# Cricetulus griseus Filamin-A (H671_xg20754) [A0A061HU25]

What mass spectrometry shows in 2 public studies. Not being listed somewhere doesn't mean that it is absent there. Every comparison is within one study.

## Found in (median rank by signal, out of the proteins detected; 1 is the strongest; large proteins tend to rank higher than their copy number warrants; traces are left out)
CHO-K1 cells  no. 280 of 820 (2 studies, 260 to 300)

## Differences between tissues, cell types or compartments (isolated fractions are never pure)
Cricetulus griseus CHO-K1 cells; small extracellular vesicles vs microvesicles, late death phase: quantified only in EV late death (n=2)
Cricetulus griseus CHO-K1 cells; small extracellular vesicles vs soluble host cell protein, late death phase: quantified only in EV late death (n=2)